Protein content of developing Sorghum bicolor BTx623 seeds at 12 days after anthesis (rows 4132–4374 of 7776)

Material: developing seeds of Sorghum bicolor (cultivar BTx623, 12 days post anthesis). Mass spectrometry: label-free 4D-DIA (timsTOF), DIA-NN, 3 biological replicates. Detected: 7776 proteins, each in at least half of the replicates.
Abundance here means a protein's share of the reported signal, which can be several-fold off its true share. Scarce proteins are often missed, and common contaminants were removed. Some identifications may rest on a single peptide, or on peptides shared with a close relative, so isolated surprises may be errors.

• SORBI_3002G131000 Heat shock protein 60 [C5X5T6] — 28 ppm
• SORBI_3010G071900 Probable cinnamyl alcohol dehydrogenase [A0A1W0VRT6] — 28 ppm
• SORBI_3003G171400 LisH domain-containing protein [A0A1W0VXQ4] — 28 ppm
• SORBI_3001G230500 Splicing factor 3B subunit 4 [C5WZH3] — 28 ppm
• SORBI_3003G324000 3-hydroxybutyryl-CoA dehydrogenase [C5XME6] — 28 ppm
• SORBI_3002G406200 Uncharacterized protein [C5X4T1] — 28 ppm
• SORBI_3002G157100 GrpE protein homolog [C5X8B2] — 28 ppm
• SORBI_3006G105000 Aldose 1-epimerase [C5Y9T1] — 28 ppm
• SORBI_3010G247200 AAA+ ATPase domain-containing protein [A0A194YLC5] — 28 ppm
• SORBI_3001G334100 1-(5-phosphoribosyl)-5-[(5-phosphoribosylamino)methylideneamino] imidazole-4-carboxamide isomerase HISN3, chloroplastic [C5WWI2] — 28 ppm
• SORBI_3003G067800 UspA domain-containing protein [A0A1B6Q1Q0] — 28 ppm
• SORBI_3004G272200 Secretory carrier-associated membrane protein [A0A194YRT9] — 28 ppm
• SORBI_3002G308500 Transglutaminase-like domain-containing protein [C5X988] — 28 ppm
• SORBI_3010G070900 Meiosis 5 [A0A1W0VRU8] — 28 ppm
• SORBI_3005G022500 non-reducing end alpha-L-arabinofuranosidase [A0A1B6PPR6] — 28 ppm
• SORBI_3004G109000 Chalcone-flavonone isomerase family protein [C5XZ21] — 28 ppm
• SORBI_3002G407700 Ketoreductase domain-containing protein [C5X4U5] — 28 ppm
• SORBI_3001G473600 RING-type E3 ubiquitin transferase [A0A1B6QPY5] — 28 ppm
• SORBI_3005G001000 RING-type domain-containing protein [C5Y2M4] — 28 ppm
• SORBI_3008G096100 Aminopeptidase [C5YNN0] — 28 ppm
• SORBI_3001G126200 N-acetyltransferase domain-containing protein [C5WNV1] — 28 ppm
• SORBI_3001G442900 Hikeshi-like domain-containing protein [C5WRM0] — 28 ppm
• SORBI_3008G008300 Uncharacterized protein [A0A1B6PAR4] — 28 ppm
• SORBI_3002G046400 Fe2OG dioxygenase domain-containing protein [C5XAC4] — 28 ppm
• SORBI_3006G173100 Nop domain-containing protein [C5YDJ9] — 28 ppm
• SORBI_3005G187400 DNA-directed RNA polymerase I subunit rpa49 [A0A1Z5RJB7] — 28 ppm
• SORBI_3001G130000 Uncharacterized protein [C5WNY8] — 28 ppm
• SORBI_3005G200900 Cohesin subunit SA-3 [A0A1Z5RJK7] — 28 ppm
• SORBI_3002G340100 Arf-GAP domain-containing protein [C5XBL1] — 28 ppm
• SORBI_3010G037400 RRM domain-containing protein [A0A194YI74] — 28 ppm
• SORBI_3001G161300 Sec-independent protein translocase protein TATA, chloroplastic [C5WS50] — 28 ppm
• SORBI_3002G047400 PDZ domain-containing protein [C5XAD3] — 28 ppm
• SORBI_3004G338300 Rho termination factor-like N-terminal domain-containing protein [A0A194YSU9] — 28 ppm
• SORBI_3002G196350 UBX domain-containing protein [A0A1W0W4Y1] — 28 ppm
• SORBI_3009G030300 RNA-polymerase II-associated protein 3-like C-terminal domain-containing protein [A0A1B6P6J7] — 28 ppm
• SORBI_3002G172100 non-specific serine/threonine protein kinase [C5X9V3] — 28 ppm
• SORBI_3001G531200 Protein-ribulosamine 3-kinase, chloroplastic [A0A1Z5SBX0] — 28 ppm
• SORBI_3001G219800 Methyltransferase [A0A1B6QK79] — 28 ppm
• SORBI_3001G441800 Fe2OG dioxygenase domain-containing protein [A0A1B6QPG6] — 28 ppm
• SORBI_3005G010900 Nucleoporin Nup188 N-terminal domain-containing protein [A0A1Z5RG10] — 28 ppm
• SORBI_3001G063800 MD-2-related lipid-recognition domain-containing protein [A0A1Z5S4L5] — 28 ppm
• SORBI_3003G261200 Methionyl-tRNA formyltransferase, mitochondrial [C5XGU2] — 28 ppm
• SORBI_3002G128800 Fiber protein Fb34 [C5X5R8] — 28 ppm
• SORBI_3003G039400 SHSP domain-containing protein [C5XML7] — 28 ppm
• SORBI_3004G105300 Peroxidase [A0A1Z5RMA1] — 28 ppm
• SORBI_3002G288900 DUF1618 domain-containing protein [A0A1B6QDY7] — 28 ppm
• SORBI_3010G007300 Haloacid dehalogenase-like hydrolase domain-containing protein Sgpp [C5Z2P4] — 28 ppm
• SORBI_3002G408600 Methyltransferase type 12 domain-containing protein [A0A1B6QG40] — 28 ppm
• SORBI_3009G233900 6-phosphogluconate dehydrogenase NADP-binding domain-containing protein [C5YVL5] — 28 ppm
• SORBI_3004G033100 FKBP12-interacting protein of 37 kDa [C5XTX6] — 28 ppm
• SORBI_3001G304000 3-hydroxyisobutyryl-CoA hydrolase [C5WSJ3] — 28 ppm
• SORBI_3010G189800 Microtubule-associated protein MAP65-1a [C5Z5S5] — 28 ppm
• SORBI_3003G427300 Uridine 5'-monophosphate synthase [C5XHW8] — 28 ppm
• SORBI_3007G207200 phenylalanine--tRNA ligase [C5YIN2] — 28 ppm
• SORBI_3001G109000 Uncharacterized protein [C5WMW4] — 28 ppm
• SORBI_3003G186900 RNA helicase [A0A1B6Q469] — 28 ppm
• SORBI_3006G185800 Subtilisin-like protease [C5YE56] — 28 ppm
• SORBI_3003G375200 Spindle assembly checkpoint component MAD1 [A0A1B6Q797] — 28 ppm
• SORBI_3001G065600 (S)-2-hydroxy-acid oxidase [C5WY71] — 28 ppm
• SORBI_3003G103200 Peroxisomal membrane protein PEX14 [A0A1B6Q2G9] — 28 ppm
• SORBI_3004G355000 Phosphoinositide phosphatase SAC9 [A0A1Z5RQQ4] — 28 ppm
• SORBI_3004G336000 Uncharacterized protein [A0A194YTY4] — 28 ppm
• SORBI_3008G180900 YIF1b [A0A1B6PEG5] — 28 ppm
• SORBI_3003G294600 Uncharacterized protein [C5XK29] — 28 ppm
• SORBI_3001G530900 Uncharacterized protein [A0A1B6QQZ3] — 28 ppm
• SORBI_3004G086100 Uncharacterized protein [A0A194YNH6] — 28 ppm
• SORBI_3001G114500 GPN-loop GTPase 3 [C5WN15] — 28 ppm
• SORBI_3001G011800 SAM domain-containing protein [C5WSW0] — 28 ppm
• SORBI_3009G071900 Bifunctional inhibitor/plant lipid transfer protein/seed storage helical domain-containing protein [A0A1B6P7B3] — 28 ppm
• SORBI_3009G117200 Succinate dehydrogenase subunit 4 [A0A1Z5R279] — 28 ppm
• SORBI_3005G134100 Rubredoxin-like domain-containing protein [C5Y3C5] — 28 ppm
• SORBI_3003G304500 Uncharacterized protein [A0A1B6Q693] — 28 ppm
• SORBI_3001G533100 Bifunctional fucokinase/fucose pyrophosphorylase [A0A1Z5SC45] — 28 ppm
• SORBI_3001G387800 Mitochondrial import receptor subunit TOM40-1 [C5X1R7] — 28 ppm
• SORBI_3001G466700 Peptidylprolyl isomerase [C5WTU1] — 28 ppm
• SORBI_3006G256500 C3H1-type domain-containing protein [A0A1B6PNX0] — 28 ppm
• SORBI_3002G047500 Galactose-1-phosphate uridyl transferase N-terminal domain-containing protein [C5XAD4] — 28 ppm
• SORBI_3004G047100 Uncharacterized protein [A0A1Z5RKZ2] — 28 ppm
• SORBI_3002G361300 Peptidase A1 domain-containing protein [C5XD58] — 28 ppm
• SORBI_3009G010300 PUM-HD domain-containing protein [C5YYF9] — 28 ppm
• SORBI_3003G363500 Tyrosine specific protein phosphatases domain-containing protein [C5XQI5] — 28 ppm
• SORBI_3006G106600 ArsA/GET3 Anion-transporting ATPase-like domain-containing protein [C5Y9U4] — 28 ppm
• SORBI_3001G074000 non-specific serine/threonine protein kinase [C5WZ66] — 28 ppm
• SORBI_3008G010800 Long-chain-fatty-acid--CoA ligase [C5YQ78] — 28 ppm
• SORBI_3009G004100 Phosphoribulokinase/uridine kinase domain-containing protein [C5YY08] — 27 ppm
• SORBI_3001G029700 ELM2 domain-containing protein [A0A1B6QH54] — 27 ppm
• SORBI_3006G222100 Enoyl reductase (ER) domain-containing protein [C5YG81] — 27 ppm
• SORBI_3002G399900 Peptidase S54 rhomboid domain-containing protein [C5X440] — 27 ppm
• rps15-A Small ribosomal subunit protein uS15c [A1E9X0] — 27 ppm
• SORBI_3003G392600 DUF6598 domain-containing protein [A0A1B6Q7P5] — 27 ppm
• SORBI_3003G250700 FAS1 domain-containing protein [C5XG11] — 27 ppm
• SORBI_3002G020900 Glycine-rich protein [C5X8P1] — 27 ppm
• SORBI_3001G136600 Serine/threonine protein phosphatase 2A regulatory subunit [A0A1B6QIU1] — 27 ppm
• SORBI_3006G043600 Uncharacterized protein [A0A1B6PK40] — 27 ppm
• SORBI_3001G434100 NB-ARC domain-containing protein [C5WQV5] — 27 ppm
• SORBI_3009G231900 SP-RING-type domain-containing protein [C5YVJ5] — 27 ppm
• SORBI_3004G212700 Nuclear cap-binding protein subunit 2 [C5XXC1] — 27 ppm
• SORBI_3009G088700 Uncharacterized protein [C5YVA0] — 27 ppm
• SORBI_3001G354900 Uncharacterized protein [A0A1B6QMX5] — 27 ppm
• SORBI_3003G272500 Ribosomal eL28/Mak16 domain-containing protein [C5XHM7] — 27 ppm
• SORBI_3010G001500 RRM domain-containing protein [C5Z227] — 27 ppm
• SORBI_3006G095400 peptidylprolyl isomerase [C5Y997] — 27 ppm
• SORBI_3004G072100 Centromere/kinetochore protein zw10 homolog [A0A194YN98] — 27 ppm
• SORBI_3007G117100 Transcription factor CBF/NF-Y/archaeal histone domain-containing protein [C5YKK9] — 27 ppm
• SORBI_3002G254500 NADH dehydrogenase [ubiquinone] 1 alpha subcomplex subunit 12 [A0A1B6QDG1] — 27 ppm
• SORBI_3008G165900 RNA helicase [C5YRW1] — 27 ppm
• SORBI_3002G128900 Thioesterase domain-containing protein [C5X5R9] — 27 ppm
• SORBI_3003G015400 30S ribosomal protein S6 [C5XKE8] — 27 ppm
• SORBI_3001G135300 Protein saal1 [A0A1Z5S5J1] — 27 ppm
• SORBI_3005G110409 UBX domain-containing protein [A0A1Z5RIH7] — 27 ppm
• SORBI_3008G103800 Uncharacterized protein [C5YNX6] — 27 ppm
• SORBI_3001G237700 RRM domain-containing protein [C5X0H7] — 27 ppm
• SORBI_3006G150600 Peptidase M20 dimerisation domain-containing protein [A0A1Z5RF27] — 27 ppm
• SORBI_3001G268700 Alpha-mannosidase [C5WP48] — 27 ppm
• SORBI_3004G137900 Actin associated protein [A0A1Z5RMU3] — 27 ppm
• SORBI_3004G186900 RRM domain-containing protein [C5XVL1] — 27 ppm
• SORBI_3003G350900 Homeobox domain-containing protein [A0A1W0W0B7] — 27 ppm
• SORBI_3010G248100 Exocyst subunit Exo70 family protein [C5Z8U5] — 27 ppm
• SORBI_3006G106400 PDZ domain-containing protein [C5Y9U2] — 27 ppm
• SORBI_3002G264100 BZIP domain-containing protein [C5X5E5] — 27 ppm
• SORBI_3001G473000 RNA helicase [C5WUR3] — 27 ppm
• SORBI_3003G365700 Uncharacterized protein [C5XQK6] — 27 ppm
• SORBI_3010G085600 peptidylprolyl isomerase [C5Z6V0] — 27 ppm
• SORBI_3007G130600 methylcrotonoyl-CoA carboxylase [C5YL06] — 27 ppm
• SORBI_3006G253400 PDZ domain-containing protein [A0A1B6PNV1] — 27 ppm
• SORBI_3009G123300 NAD-dependent epimerase/dehydratase domain-containing protein [C5YXF3] — 27 ppm
• SORBI_3009G136400 Alpha/beta hydrolase fold-3 domain-containing protein [C5YXT7] — 27 ppm
• SORBI_3002G293600 cysteine--tRNA ligase [C5X7S5] — 27 ppm
• SORBI_3001G017500 Uncharacterized protein [A0A1B6QGW1] — 27 ppm
• SORBI_3002G164400 Alpha/beta hydrolase fold-3 domain-containing protein [C5X915] — 27 ppm
• SORBI_3010G021300 H15 domain-containing protein [A0A1W0VR45] — 27 ppm
• SORBI_3010G023600 VWFA domain-containing protein [C5Z3C8] — 27 ppm
• SORBI_3009G042200 PDZ domain-containing protein [C5Z012] — 27 ppm
• SORBI_3004G225100 CN hydrolase domain-containing protein [A0A194YS86] — 27 ppm
• SORBI_3002G354900 Uncharacterized protein [C5XCH4] — 27 ppm
• SORBI_3001G402300 RRM domain-containing protein [C5WNF2] — 27 ppm
• SORBI_3004G019200 DNA-directed RNA polymerase subunit beta [C5XT13] — 27 ppm
• SORBI_3005G049000 TFIIS N-terminal domain-containing protein [C5Y586] — 27 ppm
• SORBI_3008G131800 CCHC-type domain-containing protein [A0A1B6PDF8] — 27 ppm
• SORBI_3003G010000 Cytochrome P450 71A1 [C5XK90] — 27 ppm
• SORBI_3004G048800 DExH-box ATP-dependent RNA helicase DExH11 [A0A194YMR2] — 27 ppm
• SORBI_3008G113300 AT3G52170-like helix-turn-helix domain-containing protein [A0A1B6PDG8] — 27 ppm
• SORBI_3007G053400 AUGMIN subunit 7 [C5YHF9] — 27 ppm
• SORBI_3003G008300 Thioesterase domain-containing protein [C5XJP0] — 27 ppm
• SORBI_3010G106300 Uncharacterized protein [C5Z810] — 27 ppm
• SORBI_3005G114500 O-fucosyltransferase family protein [A0A1Z5RI75] — 27 ppm
• SORBI_3010G154000 UBR-type domain-containing protein [C5Z3M9] — 27 ppm
• SORBI_3002G396600 DUF679 domain membrane protein 2 [C5X403] — 27 ppm
• SORBI_3001G536700 Uncharacterized protein [C5WMP0] — 27 ppm
• SORBI_3006G095600 Lipoxygenase [C5Y999] — 27 ppm
• SORBI_3004G171400 glutathione transferase [C5XU49] — 27 ppm
• SORBI_3010G246200 ABC transporter domain-containing protein [C5Z8T0] — 27 ppm
• SORBI_3002G223300 Uncharacterized protein [A0A1B6QCX2] — 27 ppm
• SORBI_3001G480800 Protein kinase domain-containing protein [C5WVR0] — 27 ppm
• SORBI_3006G020900 Uncharacterized protein [C5YCL6] — 27 ppm
• SORBI_3001G193000 Protein kinase domain-containing protein [A0A1B6QJT2] — 27 ppm
• SORBI_3005G033200 R3H-associated N-terminal domain-containing protein [C5Y4K0] — 27 ppm
• SORBI_3002G367800 Pentacotripeptide-repeat region of PRORP domain-containing protein [C5XDV4] — 27 ppm
• SORBI_3001G063500 FAS1 domain-containing protein [C5WY51] — 27 ppm
• SORBI_3003G197000 Serine aminopeptidase S33 domain-containing protein [A0A1W0VY50] — 27 ppm
• SORBI_3002G213300 DUF7750 domain-containing protein [A0A1W0W575] — 27 ppm
• SORBI_3002G125900 ORM1-like protein 3 [C5X557] — 27 ppm
• SORBI_3002G031700 RNA helicase [A0A1W0W210] — 27 ppm
• SORBI_3003G283800 Uncharacterized protein [A0A1B6Q5V5] — 27 ppm
• SORBI_3003G102500 Uncharacterized protein [C5XEY9] — 27 ppm
• SORBI_3002G105200 Serine/threonine protein phosphatase 2A regulatory subunit [C5X3J4] — 27 ppm
• SORBI_3001G422500 tRNA (guanine(26)-N(2))-dimethyltransferase [C5WQ10] — 27 ppm
• SORBI_3002G280700 Histone-binding protein RBBP4-like N-terminal domain-containing protein [C5X6W6] — 27 ppm
• SORBI_3003G104100 PWWP domain-containing protein [C5XF04] — 27 ppm
• SORBI_3001G506300 Exostosin GT47 domain-containing protein [A0A1B6QQJ5] — 27 ppm
• SORBI_3009G194801 Chromatin modification-related protein EAF7 [A0A1Z5R3C7] — 27 ppm
• SORBI_3001G399900 COBRA C-terminal domain-containing protein [C5WML2] — 27 ppm
• SORBI_3002G306700 VASt domain-containing protein [A0A1B6QEA7] — 27 ppm
• SORBI_3010G022300 Protein GPR107 [A0A1W0VR42] — 27 ppm
• SORBI_3006G272200 Pre-mRNA cleavage factor Im 25 kDa subunit [C5YAN4] — 26 ppm
• SORBI_3001G412100 CDP-diacylglycerol--glycerol-3-phosphate 3-phosphatidyltransferase [A0A1B6QP03] — 26 ppm
• SORBI_3010G067100 Glutathione peroxidase [C5Z5U2] — 26 ppm
• SORBI_3002G351700 glucan endo-1,3-beta-D-glucosidase [C5XCE5] — 26 ppm
• SAPK4 non-specific serine/threonine protein kinase [C5YYN2] — 26 ppm
• SORBI_3003G022300 Heme-binding protein 2 [C5XL40] — 26 ppm
• SORBI_3009G031500 Agenet domain-containing protein [C5YZH5] — 26 ppm
• SORBI_3001G123500 eRF1/Pelota-like N-terminal domain-containing protein [C5WNT1] — 26 ppm
• SORBI_3006G002800 C3H1-type domain-containing protein [C5YB95] — 26 ppm
• SORBI_3001G029200 Non-specific phospholipase C1 [C5WU42] — 26 ppm
• SORBI_3003G156500 Ribosome biogenesis protein BOP1 homolog [C5XJT9] — 26 ppm
• SORBI_3006G127600 PA domain-containing protein [A0A1Z5RE08] — 26 ppm
• SORBI_3004G128000 Uncharacterized protein [C5Y045] — 26 ppm
• SORBI_3002G312800 Uncharacterized protein [C5X9C7] — 26 ppm
• SORBI_3002G405000 Glycosyltransferase [A0A1W0W7W5] — 26 ppm
• SORBI_3006G144700 RING-type E3 ubiquitin transferase BRCA1 [C5YC03] — 26 ppm
• SORBI_3002G270500 UBX domain-containing protein [C5X636] — 26 ppm
• SORBI_3002G364800 CobW C-terminal domain-containing protein [A0A1B6QFC4] — 26 ppm
• SORBI_3008G147300 Calcium-transporting ATPase [A0A1B6PDQ7] — 26 ppm
• SORBI_3002G252600 ER membrane protein complex subunit 3 [A0A1B6QDF0] — 26 ppm
• SORBI_3008G063600 Alpha-galactosidase [A0A1B6PBR7] — 26 ppm
• SORBI_3001G098400 ELYS-like domain-containing protein [A0A1B6QI71] — 26 ppm
• SORBI_3004G333100 Transmembrane protein [C5XV18] — 26 ppm
• SORBI_3009G177500 NOT2/NOT3/NOT5 C-terminal domain-containing protein [A0A1B6P9C5] — 26 ppm
• SORBI_3009G000500 Peroxisomal membrane protein PEX14 [A0A1B6P5L2] — 26 ppm
• SORBI_3004G010700 Copper ion binding [C5XS95] — 26 ppm
• SORBI_3001G205800 LanC-like protein GCL2 [A0A1Z5S6M6] — 26 ppm
• SORBI_3002G193500 Malonyl-CoA decarboxylase C-terminal domain-containing protein [A0A1W0W534] — 26 ppm
• SORBI_3002G347900 GDP-fucose protein O-fucosyltransferase 2 [C5XCB3] — 26 ppm
• SORBI_3001G050300 Bifunctional inhibitor/plant lipid transfer protein/seed storage helical domain-containing protein [C5WX03] — 26 ppm
• SORBI_3001G108200 Uncharacterized protein [C5WM36] — 26 ppm
• SORBI_3006G010100 Terpene synthase [C5YBR0] — 26 ppm
• SORBI_3007G001200 Vesicle-associated membrane protein 714 [C5YLC8] — 26 ppm
• SORBI_3001G412500 THO1-MOS11 C-terminal domain-containing protein [C5WP84] — 26 ppm
• SORBI_3002G365900 Ribosome biogenesis protein WDR12 homolog [C5XD79] — 26 ppm
• SORBI_3001G302732 Flavin-containing monooxygenase [A0A1B6QM04] — 26 ppm
• SORBI_3002G359600 Queuosine 5'-phosphate N-glycosylase/hydrolase [A0A1B6QFB5] — 26 ppm
• SORBI_3009G205600 Glycosyltransferase [C5Z1F2] — 26 ppm
• SORBI_3007G090430 Probable Ufm1-specific protease [A0A1Z5R9D6] — 26 ppm
• SORBI_3003G206600 Btz domain-containing protein [C5XPM3] — 26 ppm
• SORBI_3002G165800 Homeobox domain-containing protein [C5X934] — 26 ppm
• SORBI_3010G018900 Pentacotripeptide-repeat region of PRORP domain-containing protein [C5Z388] — 26 ppm
• SORBI_3007G050400 RNA helicase [C5YHD5] — 26 ppm
• SORBI_3010G083400 Alpha/beta hydrolase fold-3 domain-containing protein [C5Z6I6] — 26 ppm
• SORBI_3004G057100 CAP-Gly domain-containing protein [C5XW49] — 26 ppm
• SORBI_3005G149400 Maf-like protein [C5Y499] — 26 ppm
• SORBI_3004G301800 Legumain prodomain domain-containing protein [C5XS49] — 26 ppm
• SORBI_3001G509300 Uncharacterized protein [C5WYW1] — 26 ppm
• SORBI_3004G267500 UspA domain-containing protein [A0A194YRQ7] — 26 ppm
• SORBI_3003G126500 hydroxymethylglutaryl-CoA lyase [A0A1B6Q2V2] — 26 ppm
• SORBI_3004G310700 Glutaredoxin-like protein [C5XSW5] — 26 ppm
• SORBI_3004G037600 Molybdopterin synthase catalytic subunit [C5XUJ7] — 26 ppm
• SORBI_3007G178200 ER lumen protein retaining receptor [C5YH42] — 26 ppm
• SORBI_3003G039200 E2 ubiquitin-conjugating enzyme [A0A1B6Q1B5] — 26 ppm
• psbH Photosystem II reaction center protein H [A1E9V3] — 26 ppm
• SORBI_3009G255700 Uncharacterized protein [A0A1B6PA78] — 26 ppm
• SORBI_3003G405700 Exocyst subunit Exo70 family protein [C5XGB4] — 26 ppm
• SORBI_3006G206600 peptidyl-tRNA hydrolase [A0A1B6PN25] — 26 ppm
• SORBI_3004G216600 Glutaredoxin domain-containing protein [C5XXQ2] — 26 ppm
• SORBI_3004G028500 glutaminase [A0A194YNG8] — 26 ppm
• SORBI_3003G338500 Endoplasmic reticulum vesicle transporter C-terminal domain-containing protein [C5XNA7] — 26 ppm
• SORBI_3002G423800 Trafficking protein particle complex subunit [A0A1W0W7Z3] — 26 ppm
• SORBI_3006G084100 TMEM205-like domain-containing protein [C5Y8P6] — 26 ppm, found in 2 of 3
• SORBI_3003G112200 Cupin type-1 domain-containing protein [A0A1B6Q2N0] — 26 ppm
• SORBI_3008G003600 Uncharacterized protein [C5YQ14] — 26 ppm
• SORBI_3002G357000 Peroxidase [C5XD24] — 26 ppm
• SORBI_3002G032900 D-isomer specific 2-hydroxyacid dehydrogenase NAD-binding domain-containing protein [A0A1W0W262] — 26 ppm
• SORBI_3004G279500 DHHA1 domain-containing protein [A0A194YRY6] — 26 ppm
• SORBI_3003G233400 Sec39 domain-containing protein [A0A1W0VYL2] — 26 ppm